# Arabidopsis thaliana BGAL4 (Beta-galactosidase 4) [Q9SCV8]

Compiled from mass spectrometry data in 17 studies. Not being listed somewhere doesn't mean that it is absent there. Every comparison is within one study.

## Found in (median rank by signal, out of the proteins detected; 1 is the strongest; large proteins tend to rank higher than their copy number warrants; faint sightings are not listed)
• seedling — rank 1800 of 3500 (6 studies, 1000 to 2600)
• root — rank 2600 of 6600 (5 studies, 880 to 3800)
• shoot — rank 2700 of 6100 (2 studies, 2700 to 2800)
• whole plant — rank 2800 of 4900 (3 studies, 1500 to 7100)
• seed — rank 3600 of 7800 (1 study)

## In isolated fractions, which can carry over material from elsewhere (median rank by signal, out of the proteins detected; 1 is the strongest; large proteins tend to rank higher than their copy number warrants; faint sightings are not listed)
• leaf apoplast, apoplastic fluid (Arabidopsis thaliana with Albugo laibachii) — rank 44 of 2000 (1 study)
• leaf apoplast, apoplastic fluid (Arabidopsis thaliana with Albugo candida) — rank 46 of 2000 (1 study)
• leaf apoplast, apoplastic fluid — rank 150 of 1800 (1 study)

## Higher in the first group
• apoplastic fluid from leaves of Arabidopsis thaliana | Albugo candida Nc2 infection (10 days) vs uninfected | 7.6× (n=3)
• roots of 21-day-old Arabidopsis thaliana Col-0 seedlings | 150 mM NaCl (24 h) vs control medium | 4.7× (n=3)
• roots of 11-day-old Arabidopsis thaliana seedlings | 10 mM KNO3 vs 1 mM KNO3, in Col-0 wild type | 3.7× (n=4)
• roots of 11-day-old Arabidopsis thaliana seedlings | 10 mM KNO3 vs 1 mM KNO3, in nlp7 mutant | 2.4× (n=4)
• roots of 11-day-old Arabidopsis thaliana seedlings | 10 mM KNO3 vs 1 mM KNO3, in anac mutant | 2.7× (n=3)
• Arabidopsis thaliana Col-0 plants | carbon starvation vs control with carbon | 7.1× (n=4)
• Arabidopsis thaliana plants | carbon starvation vs control with carbon, in atg5 knockout | 100× (n=4)
• Arabidopsis thaliana plants | carbon starvation vs control with carbon, in atg7 knockout | 210× (n=4)
• Arabidopsis thaliana plants | carbon starvation vs control with carbon, in atg8 nine-gene mutant | 980× (n=4)

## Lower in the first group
• Arabidopsis thaliana Col-0 plants | nitrogen starvation vs control with nitrogen | 2.4× (n=4)
• Arabidopsis thaliana plants | nitrogen starvation vs control with nitrogen, in atg5 knockout | 52× (n=4)
• Arabidopsis thaliana plants | nitrogen starvation vs control with nitrogen, in atg7 knockout | 4.3× (n=4)
• Arabidopsis thaliana plants | nitrogen starvation vs control with nitrogen, in atg8 nine-gene mutant | 3.7× (n=4)

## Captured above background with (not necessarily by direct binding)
• click-enriched newly synthesized proteins from Arabidopsis thaliana seedlings | AHA-labelled click enrichment vs no-AHA control | 3.8× (n=4)